**SFN – 14-3-3 protein sigma, Bos taurus**

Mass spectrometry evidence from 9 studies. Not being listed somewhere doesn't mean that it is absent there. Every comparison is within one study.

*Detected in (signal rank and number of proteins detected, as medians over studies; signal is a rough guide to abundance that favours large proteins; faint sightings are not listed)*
  rumen wall [#30 of 560 (1 study)]
  rumen epithelium [#82 of 3000 (1 study)]
  soft palate epithelial cells (Bos taurus with Foot-and-mouth disease virus) [#130 of 2400 (1 study)]
  anterior pituitary [#220 of 3800 (1 study)]
  submandibular gland [#350 of 3100 (1 study)]
  blastocyst [#690 of 2200 (2 studies, 190 to 1200)]

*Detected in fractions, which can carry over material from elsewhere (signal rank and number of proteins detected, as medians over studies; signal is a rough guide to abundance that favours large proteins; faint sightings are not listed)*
  milk, extracellular vesicles [#110 of 490 (1 study)]

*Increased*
  blastocyst vs 8-12 cell stage, in pools of 4 in vivo-developed embryos from Holstein donor cows: 4.8x (n=4)